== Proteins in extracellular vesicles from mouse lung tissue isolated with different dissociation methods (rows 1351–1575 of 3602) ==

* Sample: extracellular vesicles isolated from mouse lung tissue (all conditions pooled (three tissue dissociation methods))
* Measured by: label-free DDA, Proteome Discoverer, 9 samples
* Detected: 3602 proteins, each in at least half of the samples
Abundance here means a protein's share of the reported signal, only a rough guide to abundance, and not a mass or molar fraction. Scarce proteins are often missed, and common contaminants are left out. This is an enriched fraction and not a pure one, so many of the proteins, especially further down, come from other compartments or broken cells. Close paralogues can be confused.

Slc44a4 (Choline transporter-like protein 4): 60 ppm, usual location: membrane and apical cell membrane; Mcts1 (Malignant T-cell-amplified sequence 1): 59 ppm, usual location: cytoplasm; Prmt1 (Protein arginine N-methyltransferase 1): 59 ppm, detected in 8 of 9, usual location: nucleus and nucleoplasm; Ap1s1 (AP-1 complex subunit sigma-1A): 59 ppm, usual location: Golgi and cytoplasmic vesicle membrane; Fry (Protein furry homolog): 59 ppm, usual location: cytoplasm and cytoskeleton; Atp6v1b2 (V-type proton ATPase subunit B, brain isoform): 59 ppm, usual location: apical cell membrane and melanosome; Rheb (GTP-binding protein Rheb): 59 ppm, usual location: endomembrane system and lysosome; Nek9 (Serine/threonine-protein kinase Nek9): 59 ppm, usual location: cytoplasm and nucleus; Ptbp1 (Polypyrimidine tract-binding protein 1): 59 ppm, usual location: nucleus; Prkci (Protein kinase C iota type): 59 ppm, usual location: cytoplasm and membrane.
Tubb5 (Tubulin beta-5 chain): 59 ppm, usual location: cytoplasm and cytoskeleton; Uqcrfs1 (Cytochrome b-c1 complex subunit Rieske, mitochondrial): 58 ppm, usual location: mitochondrion; Acss2 (Acetyl-coenzyme A synthetase, cytoplasmic): 58 ppm, detected in 8 of 9, usual location: cytoplasm and cytosol; Myo18a (Unconventional myosin-XVIIIa): 58 ppm, usual location: Golgi and cytoplasm; Ubl3 (Ubiquitin-like protein 3): 58 ppm, usual location: cell membrane; Hnrnpd (Heterogeneous nuclear ribonucleoprotein D0): 58 ppm, detected in 6 of 9, usual location: nucleus and cytoplasm; Atp9b (Probable phospholipid-transporting ATPase IIB): 58 ppm, usual location: Golgi; Itgb4 (Integrin beta-4): 58 ppm, usual location: cell membrane and cell junction; Exoc8 (Exocyst complex component 8): 58 ppm, usual location: cytoplasm and perinuclear region; Slc27a4 (Long-chain fatty acid transport protein 4): 58 ppm, usual location: endoplasmic reticulum.
Numb (Protein numb homolog): 58 ppm, usual location: cell membrane and endosome membrane; Mon2 (Protein MON2 homolog): 58 ppm, usual location: early endosome membrane; Tjp2 (Tight junction protein 2): 57 ppm, usual location: cell junction and adherens junction; Slc12a2 (Solute carrier family 12 member 2): 57 ppm, usual location: basolateral cell membrane; Cyria (CYFIP-related Rac1 interactor A): 57 ppm, usual location: membrane; Gcn1 (Stalled ribosome sensor GCN1): 57 ppm, usual location: cytoplasm; Npc2 (NPC intracellular cholesterol transporter 2): 57 ppm, usual location: secreted and endoplasmic reticulum; Vta1 (Vacuolar protein sorting-associated protein VTA1 homolog): 57 ppm, usual location: cytoplasm and endosome membrane; Hmgb1 (High mobility group protein B1): 57 ppm, usual location: nucleus and cytoplasm; Dipk2a (Divergent protein kinase domain 2A): 57 ppm, usual location: Golgi and cytoplasmic vesicle.
Lars1 (Leucine--tRNA ligase, cytoplasmic): 57 ppm, usual location: cytoplasm; Srsf4 (Serine/arginine-rich splicing factor 4): 57 ppm, usual location: nucleus; Tmbim6 (Bax inhibitor 1): 57 ppm, usual location: endoplasmic reticulum; Atp5po (ATP synthase peripheral stalk subunit OSCP, mitochondrial): 56 ppm, usual location: mitochondrion; Tmem106b (Transmembrane protein 106B): 56 ppm, usual location: late endosome membrane and lysosome; Gss (Glutathione synthetase): 56 ppm; Rab1b (Ras-related protein Rab-1B): 56 ppm, usual location: cytoplasm and membrane; Thbd (Thrombomodulin): 56 ppm, usual location: membrane; Colec12 (Collectin-12): 56 ppm, usual location: membrane; Hspd1 (60 kDa heat shock protein, mitochondrial): 56 ppm, usual location: mitochondrion.
Itga2b (Integrin alpha-IIb): 56 ppm, usual location: membrane; Fscn1 (Fascin): 56 ppm, usual location: cytoplasm and cytosol; Slc1a5 (Neutral amino acid transporter B(0)): 56 ppm, usual location: cell membrane and melanosome; Rassf2 (Ras association domain-containing protein 2): 56 ppm, usual location: nucleus and cytoplasm; Prkag1 (5'-AMP-activated protein kinase subunit gamma-1): 56 ppm; Pla2g7 (Platelet-activating factor acetylhydrolase): 56 ppm, usual location: secreted and extracellular space; Sntb1 (Beta-1-syntrophin): 56 ppm, usual location: cell membrane and sarcolemma; Septin9 (Septin-9): 56 ppm, usual location: cytoplasm and cytoskeleton; Asns (Asparagine synthetase [glutamine-hydrolyzing]): 55 ppm; Aldh7a1 (Alpha-aminoadipic semialdehyde dehydrogenase): 55 ppm, usual location: cytoplasm and cytosol.
Srpra (Signal recognition particle receptor subunit alpha): 55 ppm, usual location: endoplasmic reticulum; Stk36 (Serine/threonine-protein kinase 36): 55 ppm, usual location: cytoplasm and nucleus; Trappc3 (Trafficking protein particle complex subunit 3): 55 ppm, usual location: Golgi and endoplasmic reticulum; Inpp5b (Type II inositol 1,4,5-trisphosphate 5-phosphatase): 55 ppm, detected in 8 of 9, usual location: cytoplasm and cytosol; Tmem63a (Mechanosensitive cation channel TMEM63A): 55 ppm, usual location: lysosome and early endosome membrane; Srgap2 (SLIT-ROBO Rho GTPase-activating protein 2): 55 ppm, usual location: cell membrane and cell projection; Dip2a (Disco-interacting protein 2 homolog A): 55 ppm, usual location: cell membrane and mitochondrion; Dnajb4 (DnaJ homolog subfamily B member 4): 55 ppm, usual location: cytoplasm and cell membrane; Idh3a (Isocitrate dehydrogenase [NAD] subunit alpha, mitochondrial): 55 ppm, usual location: mitochondrion; Htt (Huntingtin): 55 ppm, usual location: cytoplasm and nucleus.
Rps20 (Small ribosomal subunit protein uS10): 55 ppm, usual location: cytoplasm; Psmd7 (26S proteasome non-ATPase regulatory subunit 7): 54 ppm; Hspa1a (Heat shock 70 kDa protein 1A): 54 ppm, usual location: cytoplasm and nucleus; Rplp2 (Large ribosomal subunit protein P2): 54 ppm; Mapre1 (Microtubule-associated protein RP/EB family member 1): 54 ppm, usual location: cytoplasm and cytoskeleton; Prex2 (Phosphatidylinositol 3,4,5-trisphosphate-dependent Rac exchanger 2 protein): 54 ppm; Papss1 (Bifunctional 3'-phosphoadenosine 5'-phosphosulfate synthase 1): 54 ppm; Pdk3 ([Pyruvate dehydrogenase (acetyl-transferring)] kinase isozyme 3, mitochondrial): 54 ppm, usual location: mitochondrion; Mettl26 (Methyltransferase-like 26): 54 ppm; Vps36 (Vacuolar protein-sorting-associated protein 36): 54 ppm, usual location: cytoplasm and endosome.
Ipo5 (Importin-5): 54 ppm, usual location: cytoplasm and nucleus; Map3k20 (Mitogen-activated protein kinase kinase kinase 20): 54 ppm, usual location: cytoplasm and nucleus; Fbxo22 (F-box only protein 22): 54 ppm, usual location: cytoplasm and myofibril; Ube2z (Ubiquitin-conjugating enzyme E2 Z): 53 ppm, usual location: cytoplasm and nucleus; Rpl21 (Large ribosomal subunit protein eL21): 53 ppm, usual location: cytoplasm and cytosol; Slmap (Sarcolemmal membrane-associated protein): 53 ppm, usual location: cell membrane and sarcolemma; C4b (Complement C4-B): 53 ppm, usual location: secreted and cell surface; Msra (Mitochondrial peptide methionine sulfoxide reductase): 53 ppm, usual location: mitochondrion and cytoplasm; Sts (Steryl-sulfatase): 53 ppm, usual location: microsome membrane and endoplasmic reticulum; Gapvd1 (GTPase-activating protein and VPS9 domain-containing protein 1): 53 ppm, usual location: membrane and endosome.
Snap23 (Synaptosomal-associated protein 23): 53 ppm, usual location: cell membrane and synapse; Slc30a5 (Proton-coupled zinc antiporter SLC30A5): 53 ppm, usual location: Golgi and cytoplasmic vesicle; Slc44a1 (Choline transporter-like protein 1): 53 ppm, usual location: cell membrane and mitochondrion; Htatip2 (Protein HTATIP2): 53 ppm, usual location: cytoplasm; Acbd3 (Golgi resident protein GCP60): 53 ppm, usual location: Golgi and mitochondrion; Vps33b (Vacuolar protein sorting-associated protein 33B): 53 ppm, usual location: late endosome membrane and lysosome; Upk1b (Uroplakin-1b): 53 ppm, usual location: membrane; Abcd3 (ATP-binding cassette sub-family D member 3): 53 ppm, usual location: peroxisome; Dpp3 (Dipeptidyl peptidase 3): 53 ppm, usual location: cytoplasm and cytosol; Sepsecs (O-phosphoseryl-tRNA(Sec) selenium transferase): 53 ppm, usual location: cytoplasm.
Efr3a (Protein EFR3 homolog A): 53 ppm, usual location: cell membrane and cytoplasm; Prkar2b (cAMP-dependent protein kinase type II-beta regulatory subunit): 53 ppm, usual location: cytoplasm and cell membrane; Pcbp2 (Poly(rC)-binding protein 2): 53 ppm, usual location: nucleus and cytoplasm; Stk38 (Serine/threonine-protein kinase 38): 52 ppm, usual location: nucleus and cytoplasm; Ints3 (Integrator complex subunit 3): 52 ppm, usual location: nucleus and cytoplasm; Picalm (Phosphatidylinositol-binding clathrin assembly protein): 52 ppm, usual location: cell membrane and membrane; Tap1 (Antigen peptide transporter 1): 52 ppm, usual location: endoplasmic reticulum; Ptp4a1 (Protein tyrosine phosphatase type IVA 1): 52 ppm, usual location: cell membrane and early endosome; Tgfb1i1 (Transforming growth factor beta-1-induced transcript 1 protein): 52 ppm, usual location: cell junction and focal adhesion; Prpf40a (Pre-mRNA-processing factor 40 homolog A): 52 ppm, usual location: nucleus.
Gart (Trifunctional purine biosynthetic protein adenosine-3): 52 ppm; Cdc42bpg (Serine/threonine-protein kinase MRCK gamma): 52 ppm, usual location: cytoplasm; Ndufs2 (NADH dehydrogenase [ubiquinone] iron-sulfur protein 2, mitochondrial): 52 ppm, usual location: mitochondrion; Ston1 (Stonin-1): 52 ppm, usual location: cytoplasm and membrane; Dop1b (Protein DOP1B): 52 ppm, usual location: early endosome membrane and Golgi; Akr1b8 (Aldose reductase-related protein 2): 51 ppm, usual location: cytoplasm; Pafah1b1 (Platelet-activating factor acetylhydrolase IB subunit beta): 51 ppm, usual location: cytoplasm and cytoskeleton; Qdpr (Dihydropteridine reductase): 51 ppm; Colgalt1 (Procollagen galactosyltransferase 1): 51 ppm, usual location: endoplasmic reticulum; Ap3d1 (AP-3 complex subunit delta-1): 51 ppm, usual location: cytoplasm and Golgi.
Atp6ap1 (V-type proton ATPase subunit S1): 51 ppm, usual location: endoplasmic reticulum and cytoplasmic vesicle; Ca2 (Carbonic anhydrase 2): 51 ppm, usual location: cytoplasm and cell membrane; Cisd2 (CDGSH iron-sulfur domain-containing protein 2): 51 ppm, detected in 8 of 9, usual location: endoplasmic reticulum and mitochondrion; Elob (Elongin-B): 51 ppm, usual location: nucleus; Rbbp7 (Histone-binding protein RBBP7): 51 ppm, usual location: nucleus; Cox6a1 (Cytochrome c oxidase subunit 6A1, mitochondrial): 51 ppm, usual location: mitochondrion; Pdxdc1 (Pyridoxal-dependent decarboxylase domain-containing protein 1): 51 ppm; Nme3 (Nucleoside diphosphate kinase 3): 51 ppm, usual location: mitochondrion and cytoplasm; Gsk3b (Glycogen synthase kinase-3 beta): 51 ppm, usual location: cytoplasm and nucleus; Prkd2 (Serine/threonine-protein kinase D2): 51 ppm, usual location: cytoplasm and cell membrane.
Yipf6 (Protein YIPF6): 50 ppm, usual location: Golgi; Apeh (Acylamino-acid-releasing enzyme): 50 ppm, usual location: cytoplasm; Prpf19 (Pre-mRNA-processing factor 19): 50 ppm, detected in 6 of 9, usual location: nucleus and nucleoplasm; Lrrc1 (Leucine-rich repeat-containing protein 1): 50 ppm, usual location: cytoplasm and membrane; Mms19 (MMS19 nucleotide excision repair protein homolog): 50 ppm, usual location: nucleus and cytoplasm; Cdc16 (Cell division cycle protein 16 homolog): 50 ppm; Pmpca (Mitochondrial-processing peptidase subunit alpha): 50 ppm, detected in 8 of 9, usual location: mitochondrion; Cmpk2 (UMP-CMP kinase 2, mitochondrial): 50 ppm, usual location: mitochondrion; Rpl31 (Large ribosomal subunit protein eL31): 50 ppm, usual location: cytoplasm; Git1 (ARF GTPase-activating protein GIT1): 50 ppm, usual location: cytoplasm and presynapse.
Hnrnph1 (Heterogeneous nuclear ribonucleoprotein H): 50 ppm, usual location: nucleus and nucleoplasm; Abce1 (ATP-binding cassette sub-family E member 1): 50 ppm, usual location: cytoplasm and mitochondrion; Snx9 (Sorting nexin-9): 49 ppm, usual location: cytoplasmic vesicle membrane and cell membrane; Galnt3 (Polypeptide N-acetylgalactosaminyltransferase 3): 49 ppm, usual location: Golgi; Csde1 (Cold shock domain-containing protein E1): 49 ppm, usual location: cytoplasm and stress granule; Tnpo1 (Transportin-1): 49 ppm, usual location: cytoplasm and nucleus; Hnrnpul2 (Heterogeneous nuclear ribonucleoprotein U-like protein 2): 49 ppm, usual location: nucleus; Jak1 (Tyrosine-protein kinase JAK1): 49 ppm, usual location: endomembrane system; Soat1 (Sterol O-acyltransferase 1): 49 ppm, usual location: endoplasmic reticulum; Ptprm (Receptor-type tyrosine-protein phosphatase mu): 49 ppm, usual location: cell membrane.
Wfs1 (Wolframin): 49 ppm, usual location: endoplasmic reticulum and cytoplasmic vesicle; Dtna (Dystrobrevin alpha): 49 ppm, usual location: cytoplasm and synapse; Rab18 (Ras-related protein Rab-18): 49 ppm, usual location: endoplasmic reticulum and Golgi; Ap1m2 (AP-1 complex subunit mu-2): 49 ppm, usual location: Golgi and cytoplasmic vesicle; Mtarc2 (Mitochondrial amidoxime reducing component 2): 49 ppm, usual location: mitochondrion and peroxisome; Arpc1a (Actin-related protein 2/3 complex subunit 1A): 49 ppm, usual location: cytoplasm and cytoskeleton; Prkaa1 (5'-AMP-activated protein kinase catalytic subunit alpha-1): 48 ppm, usual location: cytoplasm and nucleus; Prpf31 (U4/U6 small nuclear ribonucleoprotein Prp31): 48 ppm, usual location: nucleus and cajal body; Hs2st1 (Heparan sulfate 2-O-sulfotransferase 1): 48 ppm, usual location: Golgi; Stx3 (Syntaxin-3): 48 ppm, usual location: membrane and photoreceptor inner segment.
Ddx6 (Probable ATP-dependent RNA helicase DDX6): 48 ppm, usual location: cytoplasm and p-body; Man2c1 (Alpha-mannosidase 2C1): 48 ppm, usual location: cytoplasm; Cers5 (Ceramide synthase 5): 48 ppm, usual location: endoplasmic reticulum; H2-DMa (Class II histocompatibility antigen, M alpha chain): 48 ppm, usual location: late endosome membrane and lysosome; Thy1 (Thy-1 membrane glycoprotein): 48 ppm, usual location: cell membrane; Marveld1 (MARVEL domain-containing protein 1): 48 ppm, usual location: cell membrane and nucleus; Entpd5 (Ectonucleoside triphosphate diphosphohydrolase 5): 48 ppm, usual location: endoplasmic reticulum and secreted; Pfkfb2 (6-phosphofructo-2-kinase/fructose-2,6-bisphosphatase 2): 48 ppm; Tuba4a (Tubulin alpha-4A chain): 48 ppm, detected in 6 of 9, usual location: cytoplasm and cytoskeleton; Hras (GTPase HRas): 48 ppm, usual location: cell membrane and Golgi.
Ptprb (Receptor-type tyrosine-protein phosphatase beta): 48 ppm, usual location: membrane; Usp15 (Ubiquitin carboxyl-terminal hydrolase 15): 48 ppm, usual location: cytoplasm and nucleus; Ccar1 (Cell division cycle and apoptosis regulator protein 1): 48 ppm, usual location: cytoplasm and perinuclear region; Cnot1 (CCR4-NOT transcription complex subunit 1): 48 ppm, usual location: cytoplasm and p-body; Wdr26 (WD repeat-containing protein 26): 47 ppm, usual location: cytoplasm and nucleus; Gne (Bifunctional UDP-N-acetylglucosamine 2-epimerase/N-acetylmannosamine kinase): 47 ppm, detected in 8 of 9, usual location: cytoplasm and cytosol; Nnt (NAD(P) transhydrogenase, mitochondrial): 47 ppm, usual location: mitochondrion; Aox3 (Aldehyde oxidase 3): 47 ppm, usual location: cytoplasm; Upk3b (Uroplakin-3b): 47 ppm, usual location: cell membrane; Camk2d (Calcium/calmodulin-dependent protein kinase type II subunit delta): 47 ppm, usual location: cell membrane and sarcolemma.
Rab8b (Ras-related protein Rab-8B): 47 ppm, usual location: cell membrane and cytoplasmic vesicle; Syvn1 (E3 ubiquitin-protein ligase synoviolin): 47 ppm, detected in 6 of 9, usual location: endoplasmic reticulum; Gyg1 (Glycogenin-1): 47 ppm, usual location: cytoplasm and nucleus; Ntn1 (Netrin-1): 47 ppm, usual location: secreted and cytoplasm; Ralgapb (Ral GTPase-activating protein subunit beta): 47 ppm; Naga (Alpha-N-acetylgalactosaminidase): 47 ppm, usual location: lysosome; Col4a2 (Collagen alpha-2(IV) chain): 47 ppm, usual location: secreted and extracellular space; P2rx4 (P2X purinoceptor 4): 47 ppm, usual location: cell membrane and lysosome; Aacs (Acetoacetyl-CoA synthetase): 47 ppm, usual location: cytoplasm and cytosol; Rp2 (Protein XRP2): 46 ppm, usual location: cell membrane and cell projection.
Ndufv1 (NADH dehydrogenase [ubiquinone] flavoprotein 1, mitochondrial): 46 ppm, usual location: mitochondrion; Npr2 (Atrial natriuretic peptide receptor 2): 46 ppm, usual location: cell membrane; Twf1 (Twinfilin-1): 46 ppm, usual location: cytoplasm and cytoskeleton; Cnn2 (Calponin-2): 46 ppm; Usp24 (Ubiquitin carboxyl-terminal hydrolase 24): 46 ppm; Limch1 (LIM and calponin homology domains-containing protein 1): 46 ppm, usual location: cytoplasm and cytoskeleton; Eef1d (Elongation factor 1-delta): 46 ppm, usual location: nucleus; Epb41l4b (Band 4.1-like protein 4B): 46 ppm, usual location: cytoplasm and cell junction; Gpr108 (Protein GPR108): 46 ppm, usual location: Golgi; Cops3 (COP9 signalosome complex subunit 3): 46 ppm, usual location: cytoplasm and nucleus.
Gstk1 (Glutathione S-transferase kappa 1): 46 ppm, usual location: mitochondrion; Dhx15 (ATP-dependent RNA helicase DHX15): 46 ppm, detected in 8 of 9, usual location: nucleus and nucleolus; Lrrc8a (Volume-regulated anion channel subunit LRRC8A): 46 ppm, usual location: cell membrane and lysosome; Abcc3 (ATP-binding cassette sub-family C member 3): 46 ppm, usual location: basolateral cell membrane and basal cell membrane; Phb2 (Prohibitin-2): 46 ppm, usual location: mitochondrion and cytoplasm; Sbds (Ribosome maturation protein SBDS): 46 ppm, usual location: cytoplasm and nucleus; Ftl1 (Ferritin light chain 1): 46 ppm, usual location: cytoplasm and cytoplasmic vesicle; Tmem63b (Mechanosensitive cation channel TMEM63B): 46 ppm, usual location: cell membrane and endoplasmic reticulum; Prps1 (Ribose-phosphate pyrophosphokinase 1): 46 ppm; Hnrnpul1 (Heterogeneous nuclear ribonucleoprotein U-like protein 1): 45 ppm, usual location: nucleus.
Dek (Protein DEK): 45 ppm, usual location: nucleus; Rpl24 (Large ribosomal subunit protein eL24): 45 ppm, usual location: cytoplasm; Sec23ip (SEC23-interacting protein): 45 ppm, usual location: cytoplasmic vesicle and copii-coated vesicle membrane; Elmod2 (ELMO domain-containing protein 2): 45 ppm; Lclat1 (Lysocardiolipin acyltransferase 1): 45 ppm, usual location: endoplasmic reticulum; Rps17 (Small ribosomal subunit protein eS17): 45 ppm, usual location: cytoplasm and nucleus; Agr2 (Anterior gradient protein 2 homolog): 45 ppm, usual location: secreted and endoplasmic reticulum; Fcsk (L-fucose kinase): 45 ppm; Trip10 (Cdc42-interacting protein 4): 45 ppm, usual location: cytoplasm and cytoskeleton; Sult1d1 (Sulfotransferase 1 family member D1): 45 ppm, usual location: cytoplasm.
Septin11 (Septin-11): 45 ppm, usual location: cytoplasm and cytoskeleton; Ces1c (Carboxylesterase 1C): 45 ppm, usual location: endoplasmic reticulum; Cdh5 (Cadherin-5): 45 ppm, usual location: cell junction and adherens junction; Lbr (Delta(14)-sterol reductase LBR): 45 ppm, detected in 6 of 9, usual location: nucleus and cytoplasm; Lmf1 (Lipase maturation factor 1): 45 ppm, detected in 8 of 9, usual location: endoplasmic reticulum; Skic8 (Superkiller complex protein 8): 45 ppm, detected in 8 of 9, usual location: nucleus and cytoplasm; Ap3m1 (AP-3 complex subunit mu-1): 45 ppm, usual location: Golgi and cytoplasmic vesicle membrane; S100a13 (Protein S100-A13): 45 ppm, usual location: cytoplasm and secreted; Rangap1 (Ran GTPase-activating protein 1): 44 ppm, usual location: cytoplasm and nucleus; Emc7 (Endoplasmic reticulum membrane protein complex subunit 7): 44 ppm, detected in 6 of 9, usual location: endoplasmic reticulum.
Nudt5 (ADP-sugar pyrophosphatase): 44 ppm, usual location: nucleus; Akr1e2 (1,5-anhydro-D-fructose reductase): 44 ppm, usual location: cytoplasm; Eif3h (Eukaryotic translation initiation factor 3 subunit H): 44 ppm, usual location: cytoplasm; Alox15 (Polyunsaturated fatty acid lipoxygenase ALOX15): 44 ppm, usual location: cytoplasm and cytosol; Crk (Adapter molecule crk): 44 ppm, usual location: cytoplasm and cell membrane.